**Homo sapiens DBH (Dopamine beta-hydroxylase) [P09172]**

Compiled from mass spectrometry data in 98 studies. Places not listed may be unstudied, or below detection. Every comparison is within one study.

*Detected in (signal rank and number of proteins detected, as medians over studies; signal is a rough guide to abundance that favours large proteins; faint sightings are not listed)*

paraganglioma [#8 of 3500 (1 study)]
pheochromocytoma cells [#54 of 3600 (1 study)]
adrenal medulla [#50 of 2400 (1 study)]
SH-SY5Y cells [#370 of 7000 (15 studies, middle half 190 to 600)]
adrenal gland [#460 of 6300 (3 studies, 77 to 4900)]
SK-N-BE(2) cells [#570 of 7600 (1 study)]
NBL-S cells [#460 of 3900 (1 study)]
SK-N-SH cells [#530 of 3300 (1 study)]
surgical drain fluid [#450 of 1700 (1 study)]
blood plasma [#270 of 510 (25 studies, middle half 240 to 280)]
blood serum [#250 of 450 (12 studies, middle half 230 to 290)]
temporal artery [#780 of 4200 (1 study)]
BE(2)-C cells [#920 of 5400 (2 studies, 760 to 1100)]
SK-N-SH cells (Homo sapiens with Japanese encephalitis virus) [#730 of 3200 (1 study)]
follicular fluid [#440 of 980 (1 study)]
SK-N-SH cells (Homo sapiens with West Nile virus) [#800 of 3200 (1 study)]
blood [#480 of 950 (1 study)]
drain fluid [#820 of 1500 (1 study)]
occipital artery [#1600 of 4200 (1 study)]
differentiated SH-SY5Y cells [#930 of 1300 (1 study)]
seminal vesicle [#1200 of 1800 (1 study)]
SK-N-BE(2)-C cells [#2100 of 4700 (1 study)]
liver [#3600 of 6700 (2 studies)]
colorectal tumor [#5400 of 10000 (1 study)]

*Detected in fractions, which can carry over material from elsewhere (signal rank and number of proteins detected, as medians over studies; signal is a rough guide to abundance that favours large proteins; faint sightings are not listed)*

Kelly cells, culture medium [#3 of 690 (1 study)]
NB-19 cells, culture medium [#4 of 750 (1 study)]
SH-SY5Y cells, cell surface [#62 of 2300 (1 study)]
neuroblastoma xenograft, plasma membrane [#100 of 4300 (1 study)]
Kelly cells, plasma membrane [#93 of 3400 (1 study)]
NBL-S cells, plasma membrane [#150 of 4800 (1 study)]
NB-EBC1 cells, plasma membrane [#160 of 5000 (1 study)]
SH-SY5Y cells, plasma membrane [#160 of 4600 (1 study)]
neuroblastoma tumoroids, culture medium [#86 of 1200 (1 study)]
SH-SY5Y cells, mitochondria [#160 of 3000 (1 study)]
SK-N-BE(2)-C cells, plasma membrane [#240 of 4900 (1 study)]
SH-SY5Y cells, extracellular neuromelanin-like granules [#220 of 1900 (1 study)]
blood plasma, depleted of abundant proteins [#160 of 860 (13 studies, middle half 150 to 210)]
blood serum, depleted of abundant proteins [#180 of 870 (5 studies, 120 to 200)]
blood, depleted of abundant proteins [#200 of 710 (1 study)]

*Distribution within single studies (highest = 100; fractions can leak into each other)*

SH-SY5Y cells 100, NBL-S cells 26
fractions of blood plasma: depleted of abundant proteins 100, extracellular vesicles 57, whole 44

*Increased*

3 months postpartum vs third trimester of pregnancy [serum from mothers in a mother-infant cohort]: 4x (n=22)
subarachnoid hemorrhage vs control [cerebrospinal fluid from human patients]: 2.3x (n=4)
retinoic acid in 10% FBS for 6 days vs undifferentiated [human SH-SY5Y neuroblastoma cells]: 2.5x (n=3)
retinoic acid then retinoic acid plus TPA in 10% FBS for 6 days vs undifferentiated [human SH-SY5Y neuroblastoma cells]: 1.8x (n=3)
retinoic acid in 3% FBS for 6 days vs undifferentiated [human SH-SY5Y neuroblastoma cells]: 1.8x (n=3)
retinoic acid then retinoic acid plus TPA in 3% FBS for 6 days vs undifferentiated [human SH-SY5Y neuroblastoma cells]: 2.3x (n=3)
VZV infection (22 h) vs uninfected [human SK-N-BE2 neuroblastoma cells]: 2.4x (n=4)
MPP8 knockout vs non-targeting control [human SK-N-BE2 neuroblastoma cells expressing Cas9]: 1.6x (n=3)
reconditioning with whole blood vs decellularized [tissue-engineered human veins]: 3.1x (n=15)

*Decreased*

1 month after liposomal amphotericin B treatment vs active disease before treatment [plasma-derived extracellular vesicles from patients with visceral leishmaniasis]: 2x (n=3, technical repeats)
one freeze-thaw cycle after liquid nitrogen storage vs fresh never-frozen [blood serum from patients of a surgical oncology clinic, validation cohort]: 1.9x (n=109)
ARDS vs healthy controls [serum from human adults]: 1.9x (n=5)
triple-negative breast tumor vs matched adjacent non-tumor tissue [surgically resected breast tissue from patients with triple-negative breast cancer]: 5x (n=9)
retinoic acid (7 days) vs vehicle [human SH-SY5Y neuroblastoma cells]: 2.4x (n=3)
heterozygous USP7 knockout vs wild type, undifferentiated [human SH-SY5Y neuroblastoma cells]: 2.2x (n=3)
heterozygous USP7 knockout vs wild type, differentiated [human SH-SY5Y neuroblastoma cells]: 2x (n=3)
differentiation for 10 days vs undifferentiated, wild type [human SH-SY5Y neuroblastoma cells]: quantified only in WT undifferentiated (n=3)
VZV infection (48 h) vs uninfected [human SK-N-BE2 neuroblastoma cells]: 1.6x (n=12)

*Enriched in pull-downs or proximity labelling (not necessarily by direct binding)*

OxPAPC liposome pull-down vs PAPC liposome pull-down, CHAPS eluate [streptavidin-bead pull-downs from pooled human blood plasma]: 2x (n=3)